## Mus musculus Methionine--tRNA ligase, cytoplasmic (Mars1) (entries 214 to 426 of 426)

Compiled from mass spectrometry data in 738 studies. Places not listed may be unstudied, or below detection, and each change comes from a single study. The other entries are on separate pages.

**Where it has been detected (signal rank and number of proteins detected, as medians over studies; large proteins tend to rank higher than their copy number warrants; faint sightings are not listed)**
- thoracic aorta	rank 1900 of 7900 (1 study)
- peritoneal exudate cells	rank 1400 of 4700 (1 study)
- small intestine	rank 1600 of 6000 (2 studies, 1400 to 1800)
- muscle-tendon junction	rank 1200 of 3400 (1 study)
- gastrocnemius muscle	rank 1200 of 3400 (5 studies, 690 to 1700)
- rectus femoris muscle	rank 1100 of 2700 (1 study)
- fetal liver HSPCs	rank 1300 of 3800 (1 study)
- jejunum	rank 1600 of 5400 (3 studies, 740 to 2900)
- intestine	rank 1900 of 7600 (3 studies, 870 to 3600)
- alveolar type 2 cells	rank 1300 of 3700 (1 study)
- kidney glomerulus	rank 2000 of 8800 (1 study)
- striatum	rank 1600 of 5400 (8 studies, middle half 1100 to 1700)
- Purkinje cells	rank 1100 of 2600 (1 study)
- lung	rank 1700 of 6000 (16 studies, middle half 1300 to 2000)
- bone marrow-derived dendritic cells	rank 1200 of 2900 (2 studies, 920 to 1400)
- skeletal muscle	rank 1300 of 3500 (14 studies, middle half 1200 to 1700)
- synovial fluid cells	rank 1200 of 3100 (1 study)
- tendon	rank 1300 of 3600 (1 study)
- 3T3-L1 adipocytes	rank 1200 of 3000 (1 study)
- full-grown oocytes	rank 1300 of 3200 (2 studies, 1100 to 1400)
- hippocampus	rank 1500 of 4400 (36 studies, middle half 1100 to 1800)
- forearm bone	rank 1800 of 6400 (1 study)
- hypothalamus	rank 1700 of 6000 (7 studies, 890 to 2400)
- colon	rank 1400 of 3700 (10 studies, middle half 1100 to 1500)
- large intestine	rank 1900 of 7300 (1 study)
- marginal zone B cells	rank 1600 of 4900 (1 study)
- splenic marginal zone B cells	rank 1600 of 4900 (1 study)
- cortical thymic epithelial cells	rank 1200 of 2900 (1 study)
- macrophages	rank 1700 of 5500 (2 studies, 1200 to 2200)
- glomerulus	rank 1700 of 5100 (4 studies, 1200 to 2600)
- mesangial cells	rank 1400 of 3500 (1 study)
- astrocytes	rank 1900 of 6800 (2 studies, 1400 to 2500)
- cecum	rank 1500 of 4200 (1 study)
- oocytes	rank 1400 of 3600 (4 studies, 1100 to 2200)
- calvaria	rank 1600 of 4600 (1 study)
- EpH4 cells	rank 1000 of 1800 (1 study)
- small intestine epithelium	rank 1600 of 4200 (2 studies, 1100 to 2000)
- quadriceps muscle	rank 1300 of 3100 (3 studies, 940 to 1600)
- peritoneal mast cells	rank 1700 of 4700 (1 study)
- left ventricle	rank 1700 of 4800 (5 studies, 1100 to 2100)
- pelvis	rank 1900 of 6100 (1 study)
- late 2-cell embryo	rank 1800 of 5200 (2 studies, 1600 to 1900)
- microglia	rank 1800 of 5600 (10 studies, middle half 1500 to 2100)
- cultured hippocampal neurons	rank 1600 of 4400 (1 study)
- soleus muscle	rank 1700 of 4800 (5 studies, 1300 to 2000)
- cortex	rank 1800 of 5400 (2 studies, 1500 to 2100)
- colonic mucus	rank 970 of 1500 (1 study)
- liver endothelial cells	rank 1600 of 4100 (1 study)
- heart	rank 1600 of 4200 (25 studies, middle half 1200 to 2100)
- olfactory bulb	rank 1500 of 3600 (3 studies, 1400 to 2900)
- brown adipose tissue	rank 1700 of 4700 (8 studies, middle half 1400 to 1800)
- abscess interface (Mus musculus with Staphylococcus aureus)	rank 1200 of 2200 (1 study)
- femur	rank 2000 of 6200 (1 study)
- right ventricle	rank 1800 of 4900 (3 studies, 1200 to 2200)
- MII oocytes	rank 1900 of 5200 (2 studies, 1700 to 2000)
- suprachiasmatic nucleus	rank 990 of 1500 (1 study)
- sciatic nerve	rank 2100 of 6700 (4 studies, 980 to 2700)
- late 1-cell embryo	rank 1900 of 5200 (2 studies, 1800 to 1900)
- gonadal adipose tissue	rank 2100 of 6400 (1 study)
- colon crypt stem cells	rank 1100 of 1600 (1 study)
- corpus callosum	rank 1900 of 5100 (2 studies, 1400 to 2400)
- splenic red pulp macrophages	rank 2100 of 6400 (1 study)
- bone marrow-derived macrophages (Mus musculus with Mycobacterium avium)	rank 1200 of 2100 (1 study)
- brainstem	rank 1600 of 3300 (1 study)
- oocytes and preimplantation embryos	rank 1400 of 2600 (1 study)
- aortic root	rank 1400 of 2400 (1 study)
- colon absorptive progenitor cells	rank 1100 of 1600 (1 study)
- primary hepatocytes	rank 2000 of 4900 (2 studies, 1400 to 2600)
- glomerular endothelial cells	rank 1800 of 4000 (1 study)
- mast cells	rank 2300 of 6600 (1 study)
- subcutaneous white adipose tissue	rank 2200 of 6100 (3 studies, 2000 to 2900)
- epididymal white adipose tissue	rank 2100 of 5500 (4 studies, 1300 to 2600)
- kidney abscess (Mus musculus with Staphylococcus aureus)	rank 1300 of 2100 (1 study)
- dentate gyrus granule cell layer	rank 1800 of 3700 (1 study)
- intestinal crypts	rank 1800 of 3800 (2 studies, 1300 to 2300)
- blood myeloid cells	rank 2300 of 6000 (1 study)
- aorta	rank 2000 of 4400 (3 studies, 1500 to 2200)
- superior mesenteric artery	rank 1500 of 2400 (1 study)
- dentate gyrus	rank 1900 of 3800 (2 studies, 1700 to 2200)
- prostate	rank 1700 of 3100 (2 studies, 1600 to 1900)
- heart infarct border zone	rank 1700 of 2900 (1 study)
- mammary xenograft tumor (Homo sapiens with Mus musculus)	rank 2900 of 8100 (1 study)
- frontal cortex	rank 2400 of 5400 (2 studies, 2000 to 2800)
- medial prefrontal cortex	rank 1600 of 2400 (1 study)
- saliva	rank 1700 of 2700 (1 study)
- spinal cord	rank 2000 of 3300 (5 studies, 1200 to 2100)
- circle of Willis	rank 2300 of 4000 (1 study)
- liver-recruited macrophages	rank 2900 of 4600 (1 study)
- brain endothelial cells	rank 3300 of 5500 (3 studies, 2000 to 3800)
- hippocampal graft (Homo sapiens with Mus musculus)	rank 4600 of 7600 (1 study)

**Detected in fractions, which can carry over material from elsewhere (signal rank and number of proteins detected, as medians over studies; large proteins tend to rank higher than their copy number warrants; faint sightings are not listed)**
- J774 macrophages, light membranes	rank 120 of 3100 (1 study)
- embryonic stem cells, ribosome pellet	rank 86 of 730 (1 study)
- MH-S cells, extracellular vesicles	rank 220 of 4300 (1 study)
- neocortex, 80S ribosomes	rank 170 of 2200 (1 study)
- primary myoblasts, cytoplasm	rank 220 of 3800 (1 study)
- embryonic stem cells, ribosome-associated proteins	rank 110 of 730 (1 study)
- RAW264.7 osteoclast-like cells, extracellular vesicles	rank 110 of 610 (1 study)
- cerebral cortex, cytosol	rank 450 of 8200 (1 study)
- gastrocnemius muscle, soluble fraction	rank 330 of 4300 (1 study)
- embryonic stem cells, cytosol	rank 310 of 3300 (1 study)
- brain endothelial cells, extracellular vesicles	rank 390 of 4900 (1 study)
- hippocampus, cytosol	rank 510 of 7800 (1 study)
- hepatic stellate cells, cytosol	rank 360 of 3100 (1 study)
- neocortex, polysomes	rank 300 of 2000 (1 study)
- retina, membranes	rank 460 of 4200 (1 study)
- liver, post-nuclear supernatant	rank 440 of 3800 (1 study)
- testis, 80S ribosomes	rank 270 of 1400 (1 study)
- heart left ventricle, soluble fraction	rank 480 of 3800 (1 study)
- cortical neurons, membranes	rank 340 of 1900 (1 study)
- embryonic fibroblasts, chromatin gradient fraction 2	rank 360 of 1900 (1 study)
- Engelbreth-Holm-Swarm sarcoma, extracellular matrix	rank 340 of 1600 (1 study)
- bone marrow, cytoplasm	rank 730 of 7300 (1 study)
- macrophages, ribosomes	rank 340 of 1400 (1 study)
- stem cells, chromatin	rank 590 of 4300 (1 study)
- SCLC cells, extracellular vesicles	rank 440 of 2300 (1 study)
- embryonic stem cells, mitotic chromosomes	rank 520 of 3100 (1 study)
- C2C12 cells, cytoplasm	rank 800 of 6900 (1 study)
- cortical neuron soma, soma	rank 740 of 5800 (1 study)
- mesothelial cells, cytosol	rank 670 of 4200 (1 study)
- intestinal organoids, mitochondria	rank 550 of 2700 (1 study)
- leptotene/zygotene spermatocytes, chromatin	rank 460 of 1700 (1 study)
- skeletal muscle, cytosol	rank 440 of 1500 (1 study)
- retina photoreceptor segments, photoreceptor segments	rank 630 of 3000 (1 study)
- embryonic fibroblasts, membranes	rank 700 of 3700 (1 study)
- embryonic fibroblasts, cytoplasm	rank 520 of 2000 (1 study)
- iKras PDAC cells, OOPS organic phase	rank 630 of 2800 (1 study)
- small intestinal epithelial cells, cytosol	rank 850 of 4900 (1 study)
- liver, cytoplasm	rank 980 of 6600 (1 study)
- epiblast stem cells, chromatin	rank 810 of 4000 (1 study)
- embryonic stem cells, nuclear extract	rank 660 of 2700 (1 study)
- T-cell blasts, exosomes	rank 800 of 3500 (1 study)
- liver, nuclear extract	rank 1100 of 6500 (1 study)
- frontal cortex, synaptosomes	rank 760 of 3000 (1 study)
- cancer-associated fibroblasts, culture medium	rank 840 of 3400 (1 study)
- dermal microvascular endothelial cells, extracellular vesicles	rank 830 of 3300 (1 study)
- cerebral cortex, synaptoneurosomes	rank 1400 of 8600 (1 study)
- pluripotent stem cells, chromatin	rank 1200 of 5600 (1 study)
- lung, extracellular vesicles	rank 960 of 3600 (1 study)
- embryonic stem cells, nucleus	rank 1200 of 5400 (2 studies, 570 to 1800)
- cerebral cortex, synaptosomes	rank 1300 of 6400 (2 studies, 1200 to 1300)
- brain, membranes	rank 1100 of 4600 (1 study)
- hippocampus, synaptosomes	rank 1400 of 6400 (2 studies)
- embryonic stem cells, chromatin	rank 1400 of 6100 (2 studies, 870 to 2000)
- mesothelial cells, membranes	rank 1500 of 6000 (1 study)
- lung, nuclear extract	rank 1700 of 7400 (1 study)
- kidney, nuclear extract	rank 1700 of 7200 (1 study)
- C2C12 cells, nucleus	rank 1600 of 5800 (1 study)
- striatum, synaptosomes	rank 2000 of 7800 (1 study)
- bone marrow, membranes	rank 2500 of 8500 (1 study)

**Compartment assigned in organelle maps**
- cytosol	RAW264.7 cells

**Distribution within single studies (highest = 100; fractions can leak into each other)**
- podocytes 100, mesangial cells 47, glomerular endothelial cells 28
- thymus 100, spleen 61, kidney 1, lung 1
- blastocyst 100, morula 50, 8-cell embryo 42, late 2-cell embryo 27, down to late 1-cell embryo 23
- BV-2 cells 100, cultured microglia 66, microglia 30
- spleen 100, bone marrow 99, small intestine 63, stomach 62, down to skeletal muscle 33
- dorsal root ganglion 100, paw skin 62, dorsal spinal cord 20, sciatic nerve 16
- fractions of neural stem cells: cytosol 100, whole 52, nucleus 13
- fractions of 4T1 cells: large extracellular vesicles 100, small extracellular vesicles 81, 2800 g pellet 63, blebbisomes 35, down to motile vesicles 4

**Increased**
- primary B cells from mouse lymph nodes, activated in culture; LPS + IL-4 stimulation vs naive: 2-fold (n=3)
- primary B cells from mouse lymph nodes; activated vs naive: 1.9-fold (n=3)
- CD19+ B cells sorted from lymph nodes of adult C57BL/6 mice; LPS and IL-4 (24 h) vs naive: 2-fold (n=3)
- splenic CD23+ B cells from mice, purified and stimulated in vitro; TLR9 ligand added vs none, in wild-type B cells stimulated with anti-IgM and anti-CD40: 1.5-fold (n=4)
- splenic CD23+ B cells from mice, purified and stimulated in vitro; TLR9 ligand added vs none, in Rock1 knockout B cells stimulated with anti-IgM and anti-CD40: 1.5-fold (n=4)
- B cells purified from lymph nodes of adult C57BL/6 mice; anti-CD40 + IL-4 (40 h) vs naive: 1.9-fold (n=3)
- B cells purified from lymph nodes of adult C57BL/6 mice; anti-IgM (40 h) vs naive: 1.9-fold (n=3)
- B cells purified from lymph nodes of adult C57BL/6 mice; anti-IgM + anti-CD40 (40 h) vs naive: 2.2-fold (n=3)
- B cells purified from lymph nodes of adult C57BL/6 mice; anti-IgM + anti-CD40 + IL-4 (40 h) vs naive: 2.4-fold (n=3)
- B cells purified from lymph nodes of adult C57BL/6 mice; anti-IgM + IL-4 (40 h) vs naive: 2-fold (n=3)
- blastocysts from C57BL/6J female x PWK/PhJ male mice, cultured in vitro from 8-cell embryos vs full-grown oocytes of C57BL/6J female mice; blastocyst vs full-grown oocyte: 5.6-fold (n=2)
- CD8+ T cells from wild-type mice; CD3/CD28 stimulation for 48 h vs not stimulated, Foxk1 knockout: 2.2-fold (n=4)
- decellularized extracellular matrix of colon from mice; DSS colitis day 38 vs healthy: 2.2-fold (n=5)
- mouse embryonic fibroblasts and early iPSC colonies during reprogramming with Yamanaka factors; day 3 vs day 0 of reprogramming, wild-type: 1.8-fold (n=3)
- mouse embryonic fibroblasts and early iPSC colonies during reprogramming with Yamanaka factors; day 3 vs day 0 of reprogramming, CYLD-deficient: 1.8-fold (n=3)
- oocyte-like cells (mini-oocytes) induced in culture from mouse embryonic stem cells vs fully grown oocytes collected from ovaries of mice; 4F mini-oocytes (day 21) vs in vivo fully grown oocytes: 2.2-fold (n=3)
- oocyte-like cells (mini-oocytes) induced in culture from mouse embryonic stem cells vs fully grown oocytes collected from ovaries of mice; 8F mini-oocytes (day 21) vs in vivo fully grown oocytes: 1.8-fold (n=3)
- naive CD4+ T cells purified from spleens of mice; 24 h activation with anti-CD3/CD28 vs resting, young mice: 2.2-fold (n=3)
- mouse NIH-3T3 fibroblasts; valinomycin vs vehicle: 1.6-fold (n=3)
- primary hepatocytes isolated from liver of adult male C57BL/6NTac mice and 2D-cultured vs liver of adult male C57BL/6NTac mice; 24 h 2D culture of primary hepatocytes vs whole liver: 1.7-fold (n=8)

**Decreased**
- secreted proteins in concentrated culture supernatant of mouse 9091 pancreatic cancer cells; trametinib plus nintedanib (7 days) vs untreated: 1.5-fold (n=3)
- interscapular brown adipose tissue of mice; high-fat diet vs normal chow diet: 1.4-fold (n=4)
- decellularized extracellular matrix of colon from mice; DSS colitis day 80 vs healthy: 1.7-fold (n=5)
- mouse embryonic stem cell-derived gastruloids; 96 h vs 0 h: 1.6-fold (n=3)
- mouse embryonic stem cell-derived gastruloids; 120 h vs 0 h: 1.8-fold (n=3)
- neutrophils differentiated from mouse Hoxb8 cells for 4 days vs mouse Hoxb8 cell-derived progenitors, before differentiation; day 4 neutrophils vs day 0 progenitors, control cells: 1.6-fold (n=3)
- oocytes isolated from mouse ovaries; postnatal day 5 vs day 2: 1.5-fold (n=6)

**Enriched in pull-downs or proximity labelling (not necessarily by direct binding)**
- APEX2 proximity-labelling streptavidin pull-downs from mouse C2C12 myoblasts; Twinkle-APEX2 vs empty vector: quantified only in Twinkle-APEX2 (n=3)
- streptavidin pull-downs with biotinylated RNA oligonucleotides from lysate of mouse NSC-34 cells; Biotin-pd7SK pull-down vs scrambled Biotin-scr control: 320-fold (n=3)
- anti-DDX41 or IgG immunoprecipitates from mouse retina; anti-DDX41 pull-down from wild-type vs IgG control pull-down: 2.1-fold (n=4)
- pull-downs with biotinylated peptides from sciatic nerve axoplasm of mice; R3 peptide pull-down vs A3 control peptide pull-down: quantified only in R3 peptide (n=3)
- pull-downs with biotinylated peptides from sciatic nerve axoplasm of mice; R4 peptide pull-down vs N4 control peptide pull-down: quantified only in R4 peptide (n=3)
- sciatic nerve axoplasm of mice, pulled down with biotinylated RNA; B2 SINE 5' fragment RNA pull-down vs biotin-only pull-down: 3.7-fold (n=3)
- sciatic nerve axoplasm of mice, pulled down with biotinylated RNA; B2 SINE 3' fragment RNA pull-down vs biotin-only pull-down: 3.1-fold (n=3)

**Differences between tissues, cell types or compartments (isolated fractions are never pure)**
- extracellular vesicles from mouse 4T1 breast cancer cells; MoVes vs small EVs: 16-fold lower (n=3)
- extracellular vesicles from mouse 4T1 breast cancer cells; MoVes vs large EVs: 26-fold lower (n=3)
- Mus musculus; brain capillary fraction vs whole brain lysate: 2-fold lower (n=4)
- Mus musculus; isolated brain endothelial cells vs full brain tissue: 3.1-fold lower (n=4)
- Mus musculus; dentate gyrus granule cells vs CA pyramidal cells: 1.7-fold lower (n=2)
- Mus musculus; dorsal spinal cord vs dorsal root ganglia: 4.8-fold lower (n=6)
- FACS-sorted cells from mouse embryonic stem cell-derived gastruloids; BFP-positive vs reporter-negative cells: 1.5-fold higher (n=3)
- Mus musculus nuclear extract; kidney vs liver, ZT4: 1.7-fold lower (n=3)
- Mus musculus nuclear extract; kidney vs liver, ZT7: 1.8-fold lower (n=3)
- Mus musculus; liver vs brain: 1.6-fold higher (n=2)
- Mus musculus nuclear extract; lung vs liver, ZT7: 3.3-fold lower (n=3)
- mouse neural stem cells; nucleus vs whole cell input: 3.9-fold lower (n=4)
- mouse neural stem cells; nucleus vs cytosol: 7.8-fold lower (n=4)
- Mus musculus; podocytes vs endothelial cells: 3.3-fold higher (n=5)
- Mus musculus; outer nuclear layer vs photoreceptor segments, in control mice: 2.2-fold lower (n=6)
- Mus musculus T-cell blasts; TIS vs parental cell lysate: 2.8-fold lower (n=3)
- Mus musculus T-cell blasts; exosomes vs parental cell lysate: 5.7-fold lower (n=3)
- Mus musculus T-cell blasts; TIS vs parental cell lysate: 3.1-fold lower (n=3)
- Mus musculus T-cell blasts; exosomes vs parental cell lysate: 2.1-fold lower (n=3)

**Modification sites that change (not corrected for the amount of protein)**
- S827 phosphorylation (Q68FL6): cortex of 4-6 week-old mice; TrkC D240A;D242A knock-in vs wild type: 1.7-fold lower (n=4)
- T895 phosphorylation (Q68FL6): Erk1-knockout, Erk2-null mouse embryonic stem cells expressing analogue-sensitive Erk2 Q103A and inducible cRAF-ErT2; 4OHT induction of cRAF-ErT2 (2 h) vs non-induced, both with DMSO: 2.5-fold higher (n=3)